== Fibrinogen-like 2 (Fgl2) in Rattus norvegicus [G3V7P2] ==

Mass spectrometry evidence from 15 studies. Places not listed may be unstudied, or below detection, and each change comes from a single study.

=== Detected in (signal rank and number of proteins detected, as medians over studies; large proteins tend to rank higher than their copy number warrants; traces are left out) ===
- blood	rank 270 of 1400 (1 study)
- glomerulus	rank 950 of 6200 (1 study)
- lung	rank 1600 of 7600 (2 studies, 1500 to 1600)
- urine	rank 1100 of 1900 (1 study)
- left atrium	rank 2000 of 5600 (1 study)
- biotube graft	rank 1100 of 1600 (1 study)
- spinal cord	rank 2400 of 6700 (2 studies, 1200 to 3700)
- right atrium	rank 2700 of 5700 (1 study)
- INS-1E cells	rank 3900 of 10000 (1 study)
- trigeminal ganglion	rank 2700 of 4800 (1 study)
- testis	rank 3300 of 5600 (1 study)
- right ventricle	rank 3600 of 5300 (1 study)
- kidney tubules	rank 3900 of 5900 (1 study)
- neurointermediate lobe of pituitary	rank 5100 of 7800 (1 study)

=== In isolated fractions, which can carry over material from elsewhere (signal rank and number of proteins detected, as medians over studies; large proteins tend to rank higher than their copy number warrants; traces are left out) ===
- cortical neurons, cell surface	rank 180 of 830 (1 study)
- INS-1E cells, nucleus	rank 1300 of 9300 (1 study)

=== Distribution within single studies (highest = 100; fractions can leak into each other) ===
- left atrium 100, right atrium 37, right ventricle 22, left ventricle 11
- lung 100, testis 32, skeletal muscle 26, kidney 22
- fractions of INS-1E cells: nucleus 100, membranes 19, whole 15, cytoplasm 1

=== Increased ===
- hippocampus of 8.5-month-old male rats | NHE6 knockout vs wild type | 2.3x (n=7)
- lung tissue of rats | 3 h after oleic acid vs before treatment | 1.8x (n=3)

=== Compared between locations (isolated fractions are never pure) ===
- femoral bone tissue of rats | defect callus with scaffold vs contralateral bone, non-diabetic rats, 21 days | 1.9x lower (n=4)
- femoral bone tissue of rats | defect callus with scaffold vs contralateral bone, diabetic rats, 21 days | 2.2x lower (n=4)
- Rattus norvegicus INS-1E cells | cytoplasm vs total lysate | 19x lower (n=3)
- Rattus norvegicus INS-1E cells | nucleus vs total lysate | 5.9x higher (n=3)
- Rattus norvegicus | tubules vs glomeruli, after ex vivo perifusion | 21x lower (n=3)
- heart tissue of rats | left atrium vs left ventricle | 9.3x higher (n=3)
- Rattus norvegicus | lung vs kidney | 4.3x higher (n=4)